LPC 20:5

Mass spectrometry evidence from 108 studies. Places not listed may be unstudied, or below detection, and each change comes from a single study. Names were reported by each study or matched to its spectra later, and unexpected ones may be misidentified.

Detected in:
- blood plasma (Homo sapiens) [25 studies]
- liver (Mus musculus) [10 studies]
- blood plasma (Mus musculus) [8 studies]
- blood serum (Homo sapiens) [7 studies]
- blood serum (Mus musculus) [5 studies]
- feces (Homo sapiens) [3 studies]
- kidney (Mus musculus) [3 studies]
- skeletal muscle (Mus musculus) [3 studies]
- sciatic nerve (Mus musculus) [3 studies]
- blood plasma (Rattus norvegicus) [3 studies]
- left ventricle (Homo sapiens) [2 studies]
- cecal contents (Mus musculus) [2 studies]
- heart (Mus musculus) [2 studies]
- lung (Mus musculus) [2 studies]
- bulb (Allium sativum) [1 study]
- duodenum (Canis lupus familiaris) [1 study]
- ileum (Canis lupus familiaris) [1 study]
- blood plasma (Canis lupus familiaris) [1 study]
- skeletal muscle (Danio rerio) [1 study]
- head (Drosophila melanogaster) [1 study]
- fruit (Fragaria x ananassa) [1 study]
- whole body (Haemonchus contortus) [1 study]
- HEK293 cells (Homo sapiens) [1 study]
- dried blood spots (Homo sapiens) [1 study]
- Huh-7 Lok cells (Homo sapiens) [1 study]
- skeletal muscle (Homo sapiens) [1 study]
- muscle (Homo sapiens) [1 study]
- K562 cells (Homo sapiens) [1 study]
- iPSC-derived cardiomyocytes (Homo sapiens) [1 study]
- breast milk (Homo sapiens) [1 study]
- subcutaneous adipose tissue (Homo sapiens) [1 study]
- visceral adipose tissue (Homo sapiens) [1 study]
- liver (Homo sapiens) [1 study]
- esophagus (Homo sapiens) [1 study]
- umbilical cord blood plasma (Homo sapiens) [1 study]
- cord blood plasma (Homo sapiens) [1 study]
- brain organoids (Homo sapiens) [1 study]
- thyroid (Homo sapiens) [1 study]
- MCF-7 cells (Homo sapiens) [1 study]
- ARPE-19 cells (Homo sapiens) [1 study]
- HT-1080 cells (Homo sapiens) [1 study]
- liver (Macaca fascicularis) [1 study]
- hepatic portal vein serum (Macaca fascicularis) [1 study]
- juvenile whole animal (Metacarcinus magister) [1 study]
- whole animal (Metacarcinus magister) [1 study]
- adrenal gland (Mus musculus) [1 study]
- brown adipose tissue (Mus musculus) [1 study]
- small intestine (Mus musculus) [1 study]
- retina (Mus musculus) [1 study]
- dorsal root ganglion (Mus musculus) [1 study]
- macrophages (Mus musculus) [1 study]
- epididymal adipose tissue (Mus musculus) [1 study]
- cerebral cortex (Mus musculus) [1 study]
- cecal contents (Mus musculus with Eggerthella lenta) [1 study]
- large intestine contents (Mus musculus) [1 study]
- large intestine contents (Mus musculus with Eggerthella lenta) [1 study]
- small intestine contents (Mus musculus) [1 study]
- small intestine contents (Mus musculus with Eggerthella lenta) [1 study]
- blood serum (Mus musculus with Toxoplasma gondii) [1 study]
- lung (Mus musculus with Mycobacterium tuberculosis) [1 study]
- brain (Mus musculus) [1 study]
- heart ventricle (Mus musculus) [1 study]
- retinal pigment epithelium (Mus musculus) [1 study]
- mPDAC1 cells (Mus musculus) [1 study]
- pancreatic cancer cells (Mus musculus) [1 study]
- feces (Mus musculus) [1 study]
- CD8+ T cells (Mus musculus) [1 study]
- white adipose tissue (Myotis lucifugus) [1 study]
- leaf (Ocimum basilicum) [1 study]
- gill (Palaemon serratus) [1 study]
- gonad (Palaemon serratus) [1 study]
- hepatopancreas (Palaemon serratus) [1 study]
- supraspinatus muscle (Rattus norvegicus) [1 study]
- distal colon (Rattus norvegicus) [1 study]
- colon (Rattus norvegicus) [1 study]
- intestinal neoplasm (Rattus norvegicus) [1 study]
- blood serum (Rattus norvegicus) [1 study]
- cortex (Rattus norvegicus) [1 study]
- heart (Rattus norvegicus) [1 study]
- kidney (Rattus norvegicus) [1 study]
- adrenal gland (Rattus norvegicus) [1 study]
- ovary (Rattus norvegicus) [1 study]
- lung (Rattus norvegicus) [1 study]
- brown adipose tissue (Rattus norvegicus) [1 study]
- white adipose tissue (Rattus norvegicus) [1 study]
- vena cava (Rattus norvegicus) [1 study]
- cultured cells (Trypanosoma brucei brucei) [1 study]
- optic chiasm (Xenopus laevis) [1 study]
- optic tectum (Xenopus laevis) [1 study]
- feces (microbial community with Homo sapiens) [1 study]

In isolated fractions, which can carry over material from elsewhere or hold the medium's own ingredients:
- HT-29 cells, culture medium (Homo sapiens) [1 study]
- Caco-2 cells, culture medium (Homo sapiens) [1 study]
- skeletal muscle, mitochondria (Homo sapiens) [1 study]
- kidney cortex, mitochondria (Rattus norvegicus) [1 study]

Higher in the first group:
- adipose tissue of wild-caught male Mozambique tilapia from Loskop Dam; pansteatitis vs healthy, in males: 11× (n=9)
- human ARPE-19 retinal pigment epithelial cells; PNPLA6 siRNA knockdown vs scramble siRNA: 1.8× (n=4)
- blood plasma of fasted adult Beagle dogs in the prednisolone study; prednisolone (3 days) vs before treatment: 4.5× (n=8)
- blood plasma of healthy adult volunteers; vegan diet vs omnivore diet, day 5: 1.8× (n=9)
- plasma of male Sprague-Dawley rats; isoproterenol-induced myocardial ischemia vs control: 1.7× (n=6)
- human iPSC-derived brain organoids; PTEN, TP53, CDKN2A and CDKN2B knockout vs wild type, both 1 month old: 4× (n=5)
- breast milk of lactating women; 3 months after delivery vs at delivery: 2.7× (n=44)
- activated splenic naive CD8+ T cells from male C57BL/6J mice, cultured with anti-CD3, anti-CD28 and IL-2 for 24 h; G6pd knockout vs G6pd control: 4.8× (n=3)
- cecal contents of C57BL/6J mice; high-fat diet (placebo water) vs chow diet: quantified only in B6 HFD placebo (n=3)
- cultured bloodstream-form Trypanosoma brucei brucei strain 427 cells; MMV688796 (0.5 µM, 5 h) vs DMSO: 2.2× (n=3)
- cultured bloodstream-form Trypanosoma brucei brucei strain 427 cells; MMV688958 (0.5 µM, 5 h) vs DMSO: 3.4× (n=4)
- distal colon of rats; fish oil vs no fish oil, without tumor: 2.5× (n=3)
- esophageal biopsy tissue from patients; esophageal adenocarcinoma vs healthy normal esophagus: 2.9× (n=10)
- gonads of adult male Palaemon serratus prawns vs gonads of adult female Palaemon serratus prawns; male vs female gonads: 23× (n=10)
- left ventricle heart tissue of mice; infarct region 3 h after ischemia/reperfusion vs sham control: 2.7× (n=6)
- left ventricle heart tissue of mice; infarct region 24 h after ischemia/reperfusion vs sham control: 2.4× (n=6)
- ventricles of 26-week-old male mice; alkylglycerol diet vs standard chow, in dilated cardiomyopathy: 1.7× (n=8)
- liver of 8-10 week old male C57BL/6J mice; Fads2 knockout vs wild type: 1.9× (n=3)
- liver of male C57BL/6J mice; aged (112 weeks) vs young (8 weeks): 1.6× (n=5)
- liver of adult male mice; acute 5% CCl4 vs olive oil control: 1.9× (n=6)
- lung of adult female BALB/c mice; 4 weeks after Mycobacterium tuberculosis infection vs uninfected: 1.8× (n=6)
- lungs of C57BL/6 mice; influenza infection (1 day) vs uninfected, in wild-type mice: 1.6× (n=5)
- skeletal muscle of 8-10 week old male C57BL/6J mice; Fads2 knockout vs wild type: 1.8× (n=3)

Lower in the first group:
- plasma of 36-week-old non-obese diabetic (NOD) mice; diabetic (type 1 diabetes) vs non-diabetic: 1.9× (n=30)
- maternal blood plasma from pregnant women; delivery vs first trimester: 3× (n=56)
- plasma of pregnant women; delivery vs first trimester: 3.1× (n=44)
- blood plasma of adult intensive care unit patients; septic shock with gram-negative bloodstream infection vs ICU controls: 2.1× (n=21)
- blood plasma of male C57BL/6 mice; high-fat diet for 10 weeks vs chow diet, both in adult mice: 7.8× (n=10)
- blood plasma of rats fed a low-fat control diet; after meal vs before meal, control low-fat diet: 2.2× (n=10)
- blood plasma of rats fed a high-fat diet vs blood plasma of rats fed a low-fat control diet; high-fat diet vs low-fat control diet, before meal: 3.1× (n=10)
- blood plasma of 26-week-old female mice; alkylglycerol diet vs standard chow, in dilated cardiomyopathy: 1.6× (n=7)
- blood plasma of 26-week-old female mice; alkylglycerol diet vs standard chow, in non-transgenic mice: 1.8× (n=11)
- blood plasma of adult male FVB/NJ mice; streptozotocin-induced diabetes (16 weeks) vs non-diabetic vehicle: 1.6× (n=6)
- serum of adult male C57BL/6 mice; high-fat diet vs chow diet, both with plain water: 1.8× (n=11)
- serum of adult mice; TgLC vs TgL mice after tamoxifen, both fasted: 1.8× (n=4)
- serum of adult mice; fasted vs fed in TgL mice after tamoxifen: 2.4× (n=4)
- serum of Plp1-iCKO-Myrf mice; Sob-AM2 chow vs control chow in Cre-positive mice, 18 weeks after tamoxifen: 2.8× (n=8)
- human iPSC-derived brain organoids; PTEN and TP53 knockout vs wild type, both 4 months old: 2.7× (n=5)
- human iPSC-derived brain organoids; PTEN, TP53, CDKN2A and CDKN2B knockout vs wild type, both 4 months old: 2.4× (n=5)
- cultured bloodstream-form Trypanosoma brucei brucei strain 427 cells; MMV688279 (0.5 µM, 5 h) vs DMSO: 2.2× (n=4)
- cultured bloodstream-form Trypanosoma brucei brucei strain 427 cells; MMV689028 (0.5 µM, 5 h) vs DMSO: 4.9× (n=4)
- cultured bloodstream-form Trypanosoma brucei brucei strain 427 cells; MMV689029 (0.5 µM, 5 h) vs DMSO: 3.6× (n=4)
- feces of adult male C57BL/6 mice; specific pathogen free microbiota vs germ-free: 37× (n=6)
- liver of adult male C57BL/6 mice; high-fat diet vs chow diet: 2.1× (n=4)
- liver of adult male C57BL/6JRcc mice; high-fat diet vs control diet after lactation, control diet from mother and during lactation: 2× (n=3)
- lung of adult female BALB/c mice; 12 weeks after Mycobacterium tuberculosis infection vs uninfected: 1.8× (n=5)
- KrasG12D; Trp53-null mouse pancreatic ductal adenocarcinoma cells (mPDAC1) cultured in TIFM; lipid-depleted vs lipid-replete serum, in TIFM: 1.7× (n=3)
- femoral muscle of male C57BL/6J mice; aged (112 weeks) vs young (8 weeks): 1.9× (n=5)
- ventricles of approximately 20-week-old female FVB/N mice; caPI3K transgene (heterozygous) vs non-transgenic, females: 1.6× (n=9)

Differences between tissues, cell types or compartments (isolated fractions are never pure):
- Mus musculus tissue homogenate supernatant; galea vs brain, day 3 post-infection: 18× higher (n=5)